## Proteins near CD9 in human A549 lung epithelial cells: CD9-TurboID against cytosolic TurboID after 60 minutes of biotin (rows 1–183 of 366)

This comparison identifies proteins that lie close to the tetraspanin CD9 in the plasma membrane of A549 human lung epithelial cells. CD9-knockout cells re-expressing CD9 fused to the biotin ligase TurboID were labelled with biotin for one hour, and biotinylated proteins were pulled down with streptavidin. The reference was the same knockout line transiently expressing a cytosol-restricted TurboID, which marks proteins that any freely diffusing ligase would label. Tetraspanins organise integrins, growth-factor receptors and other membrane proteins into microdomains.

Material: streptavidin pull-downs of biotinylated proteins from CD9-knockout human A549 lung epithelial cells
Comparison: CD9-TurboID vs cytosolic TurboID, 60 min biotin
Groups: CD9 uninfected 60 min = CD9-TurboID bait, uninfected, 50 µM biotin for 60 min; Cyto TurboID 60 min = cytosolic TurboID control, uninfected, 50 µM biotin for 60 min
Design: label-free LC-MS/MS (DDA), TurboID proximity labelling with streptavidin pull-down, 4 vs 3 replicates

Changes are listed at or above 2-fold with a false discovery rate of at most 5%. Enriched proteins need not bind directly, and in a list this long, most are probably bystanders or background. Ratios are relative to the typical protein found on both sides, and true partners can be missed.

Of 1114 proteins tested, 366 were enriched.

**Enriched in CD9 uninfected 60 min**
gene_name	description	factor
EPHA2	Ephrin type-A receptor 2	1000×
ITGA2	Integrin alpha-2	870×
CEMIP2	Cell surface hyaluronidase CEMIP2	690×
ITGB5	Integrin beta-5	500×
CD44	CD44 antigen	200×
SLC2A1	Solute carrier family 2, facilitated glucose transporter member 1	130×
ITGA6	Integrin alpha-6	120×
SLC4A7	Sodium bicarbonate cotransporter 3	110×
BAIAP2	BAR/IMD domain-containing adapter protein 2	110×
NECTIN2	Nectin-2	96×
JAG1	Protein jagged-1	81×
STK10	Serine/threonine-protein kinase 10	78×
IGF2R	Cation-independent mannose-6-phosphate receptor	70×
ITGB1	Integrin beta-1	69×
YES1	Tyrosine-protein kinase Yes	61×
GPRC5A	Retinoic acid-induced protein 3	60×
FERMT2	Fermitin family homolog 2	58×
PPFIBP1	Liprin-beta-1	49×
CA12	Carbonic anhydrase 12	45×
DCBLD2	Discoidin, CUB and LCCL domain-containing protein 2	43×
SLC30A1	Proton-coupled zinc antiporter SLC30A1	36×
SLC3A2	Amino acid transporter heavy chain SLC3A2	33×
PKP1	Plakophilin-1	33×
ABCC1	Multidrug resistance-associated protein 1	30×
SLC7A5	Large neutral amino acids transporter small subunit 1	29×
DSG2	Desmoglein-2	26×
EGFR	Epidermal growth factor receptor	25×
PHACTR4	Phosphatase and actin regulator 4	24×
PARD3	Partitioning defective 3 homolog	23×
AHCYL1	S-adenosylhomocysteine hydrolase-like protein 1	23×
SPECC1	Cytospin-B	23×
PARVA	Alpha-parvin	22×
FLOT2	Flotillin-2	21×
EHD2	EH domain-containing protein 2	21×
FABP5	Fatty acid-binding protein 5	21×
RNF121	E3 ubiquitin ligase RNF121	20×
FERMT1	Fermitin family homolog 1	20×
SLC1A5	Neutral amino acid transporter B(0)	19×
NCK1	SH2/SH3 adapter protein NCK1	19×
DSP	Desmoplakin	18×
H2AC14/H2AC12/H2AJ/…	Histone H2A type 1-J	17×
DOCK10	Dedicator of cytokinesis protein 10	17×
ZDHHC5	Palmitoyltransferase ZDHHC5	17×
JUP	Junction plakoglobin	17×
SLC12A2	Solute carrier family 12 member 2	14×
CTNND1	Catenin delta-1	14×
CISD2	CDGSH iron-sulfur domain-containing protein 2	14×
MINK1	Misshapen-like kinase 1	13×
MARCKSL1	MARCKS-related protein	13×
CAVIN1	Caveolae-associated protein 1	12×
PPFIA1	Liprin-alpha-1	12×
SNAP29	Synaptosomal-associated protein 29	12×
SCAMP1	Secretory carrier-associated membrane protein 1	12×
DENND4C	DENN domain-containing protein 4C	12×
POF1B	Protein POF1B	11×
ABCC3	ATP-binding cassette sub-family C member 3	11×
TOP2A	DNA topoisomerase 2-alpha	11×
EPB41L2	Band 4.1-like protein 2	11×
IQGAP1	Ras GTPase-activating-like protein IQGAP1	9.9×
CTSD	Cathepsin D	9.8×
MYO6	Unconventional myosin-VI	9.7×
SYTL4	Synaptotagmin-like protein 4	9.7×
SRC	Proto-oncogene tyrosine-protein kinase Src	9.5×
PPFIBP2	Liprin-beta-2	9×
EHD1	EH domain-containing protein 1	8.9×
SLC22A5	Organic cation/carnitine transporter 2	8.8×
EPPK1	Epiplakin	8.7×
GOPC	Golgi-associated PDZ and coiled-coil motif-containing protein	8.7×
LGALS1	Galectin-1	8.3×
SH3BP4	SH3 domain-binding protein 4	8.2×
CAV1	Caveolin-1	8.2×
SHANK2	SH3 and multiple ankyrin repeat domains protein 2	7.4×
STIM1	Stromal interaction molecule 1	7.3×
YKT6	Synaptobrevin homolog YKT6	7×
DLG1	Disks large homolog 1	7×
AFDN	Afadin	6.6×
NF2	Merlin	6.5×
TBC1D10B	TBC1 domain family member 10B	6.5×
PKN2	Serine/threonine-protein kinase N2	6.4×
SEC22B	Vesicle-trafficking protein SEC22b	6.4×
RAB11FIP1	Rab11 family-interacting protein 1	6.2×
S100A8	Protein S100-A8	6.2×
CYFIP1	Cytoplasmic FMR1-interacting protein 1	5.8×
PDCD6IP	Programmed cell death 6-interacting protein	5.6×
NIBAN2	Protein Niban 2	5.4×
RAI14	Ankycorbin	5.4×
ERBIN	Erbin	5.3×
TOR1AIP1	Torsin-1A-interacting protein 1	5.1×
GDI2	Rab GDP dissociation inhibitor beta	5.1×
SNX3	Sorting nexin-3	5×
NUMB	Protein numb homolog	4.9×

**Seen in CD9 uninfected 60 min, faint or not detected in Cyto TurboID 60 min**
gene	protein	replicates_detected
DEPDC7	DEP domain-containing protein 7	4/4
CD9	CD9 antigen	4/4
IGSF3	Immunoglobulin superfamily member 3	4/4
STEAP3	Metalloreductase STEAP3	4/4
SLC26A2	Sulfate transporter	4/4
SLC6A6	Sodium- and chloride-dependent taurine transporter	4/4
ITGA3	Integrin alpha-3	4/4
PODXL	Podocalyxin	4/4
SLC39A10	Zinc transporter ZIP10	4/4
ECE1	Endothelin-converting enzyme 1	4/4
AMIGO2	Amphoterin-induced protein 2	4/4
NEO1	Neogenin	4/4
GPRC5C	G-protein coupled receptor family C group 5 member C	4/4
SLC38A1	Sodium-coupled neutral amino acid symporter 1	4/4
PLXNA1	Plexin-A1	4/4
HLA-A	HLA class I histocompatibility antigen, A alpha chain	4/4
RELL1	RELT-like protein 1	4/4
NECTIN3	Nectin-3	4/4
TSPAN15	Tetraspanin-15	4/4
GJA1	Gap junction alpha-1 protein	4/4
KIRREL1	Kin of IRRE-like protein 1	4/4
SCARB1	Scavenger receptor class B member 1	4/4
EPHB2	Ephrin type-B receptor 2	4/4
SLC16A3	Monocarboxylate transporter 4	4/4
NRP1	Neuropilin-1	4/4
CXADR	Coxsackievirus and adenovirus receptor	4/4
SLC39A14	Metal cation symporter ZIP14	4/4
SLC7A11	Cystine/glutamate transporter	4/4
OSBPL8	Oxysterol-binding protein-related protein 8	4/4
TMEM132A	Transmembrane protein 132A	4/4
NRP2	Neuropilin-2	4/4
EPB41L4B	Band 4.1-like protein 4B	4/4
CDC42EP4	Cdc42 effector protein 4	4/4
ROR1	Inactive tyrosine-protein kinase transmembrane receptor ROR1	4/4
WDR20	WD repeat-containing protein 20	4/4
DCBLD1	Discoidin, CUB and LCCL domain-containing protein 1	4/4
MRC2	C-type mannose receptor 2	4/4
CD99	CD99 antigen	4/4
FLVCR1	Choline/ethanolamine transporter FLVCR1	4/4
FAT1	Protocadherin Fat 1	4/4
FGD6	FYVE, RhoGEF and PH domain-containing protein 6	4/4
RHBDF2	Inactive rhomboid protein 2	4/4
LYZ	Lysozyme C	4/4
SLC38A2	Sodium-coupled neutral amino acid symporter 2	4/4
FMNL2	Formin-like protein 2	4/4
F11R	Junctional adhesion molecule A	4/4
VANGL1	Vang-like protein 1	4/4
RASAL2	Ras GTPase-activating protein nGAP	4/4
DAG1	Dystroglycan 1	4/4
NCCRP1	F-box only protein 50	4/4
GABRA5	Gamma-aminobutyric acid receptor subunit alpha-5	4/4
ALCAM	CD166 antigen	4/4
MCAM	Cell surface glycoprotein MUC18	4/4
CDCA3	Cell division cycle-associated protein 3	4/4
ANO6	Anoctamin-6	4/4
CDC42EP1	Cdc42 effector protein 1	4/4
ABCC2	ATP-binding cassette sub-family C member 2	4/4
PDE8A	High affinity cAMP-specific and IBMX-insensitive 3',5'-cyclic phosphodiesterase 8A	4/4
RFTN1	Raftlin	4/4
SNAP25	Synaptosomal-associated protein 25	4/4
CDCP1	CUB domain-containing protein 1	4/4
SLC39A6	Zinc transporter ZIP6	4/4
EPS8	Epidermal growth factor receptor kinase substrate 8	4/4
EFNB1	Ephrin-B1	4/4
ADGRG6	Adhesion G-protein coupled receptor G6	4/4
LGALS7	Galectin-7	4/4
SIRPA/SIRPB1	Tyrosine-protein phosphatase non-receptor type substrate 1	4/4
BSG	Basigin	4/4
ITGA5	Integrin alpha-5	4/4
DEPDC1B	DEP domain-containing protein 1B	4/4
SOCS6	Suppressor of cytokine signaling 6	4/4
PLD1	Phospholipase D1	4/4
JAK1	Tyrosine-protein kinase JAK1	4/4
ABCC5	ATP-binding cassette sub-family C member 5	4/4
CD99L2	CD99 antigen-like protein 2	4/4
LRP6	Low-density lipoprotein receptor-related protein 6	4/4
RP2	Protein XRP2	4/4
STX4	Syntaxin-4	4/4
THBD	Thrombomodulin	4/4
DAPK1	Death-associated protein kinase 1	4/4
ANTXR1	Anthrax toxin receptor 1	4/4
NHSL3	NHS-like protein 3	4/4
ACSL4	Long-chain-fatty-acid--CoA ligase 4	4/4
ARF6	ADP-ribosylation factor 6	4/4
ZDHHC20	Palmitoyltransferase ZDHHC20	4/4
PACSIN2	Protein kinase C and casein kinase substrate in neurons protein 2	4/4
IFNGR1	Interferon gamma receptor 1	4/4
S1PR3	Sphingosine 1-phosphate receptor 3	4/4
ECM1	Extracellular matrix protein 1	4/4
FMNL1	Formin-like protein 1	4/4
S100A14	Protein S100-A14	4/4
SLC19A1	Reduced folate transporter	4/4

Strongly enriched proteins include EPHA2, integrins α2, α6 and β5, and CD44. Integrin β1, several plasma-membrane transporters such as GLUT1 (SLC2A1), the LAT1 heavy and light chains (SLC3A2, SLC7A5) and ZIP10 are also enriched. EGFR and the Src-family kinase YES1 also appear, in keeping with the membrane signalling platforms that tetraspanins assemble. Enrichment reflects proximity rather than proven direct binding.